== FI18195p1 (l(3)76BDm) in Drosophila melanogaster ==

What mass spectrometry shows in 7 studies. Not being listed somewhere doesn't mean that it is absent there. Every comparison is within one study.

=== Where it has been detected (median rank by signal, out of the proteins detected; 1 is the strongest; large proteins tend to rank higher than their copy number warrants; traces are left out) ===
- S2R+ cells	no. 900 of 4200 (1 study)
- head	no. 2300 of 5100 (2 studies, 1500 to 3200)
- testis	no. 3100 of 5700 (1 study)
- prepupa	no. 4500 of 6900 (1 study)

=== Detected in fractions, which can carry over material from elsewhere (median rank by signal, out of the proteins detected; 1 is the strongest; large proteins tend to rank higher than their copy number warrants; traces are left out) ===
- S2 cells, lipid droplets	no. 1000 of 4100 (1 study)

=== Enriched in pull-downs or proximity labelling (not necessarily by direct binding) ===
- anti-GFP pull-downs from salivary glands of third instar Drosophila melanogaster larvae; MIM-Emerald pull-down vs yw control pull-down: 3.5x (n=4)